**Danio rerio gstm.3 glutathione transferase**

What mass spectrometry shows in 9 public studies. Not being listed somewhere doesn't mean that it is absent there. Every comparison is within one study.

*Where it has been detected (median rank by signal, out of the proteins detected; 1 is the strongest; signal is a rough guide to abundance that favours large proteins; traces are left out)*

liver | #270 of 5200 (1 study)
atrium | #320 of 5300 (1 study)
heart | #350 of 1200 (1 study)
ventricle | #840 of 5000 (1 study)
gut | #270 of 480 (1 study)
sperm | #1300 of 4700 (1 study)
gastrointestinal tract | #840 of 1700 (1 study)
testis | #740 of 1100 (1 study)
embryo | #1100 of 1500 (1 study)
eye | #1600 of 2700 (1 study)

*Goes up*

bbs1 knockout vs wild type — whole eyes of adult zebrafish — 2.8× (n=4)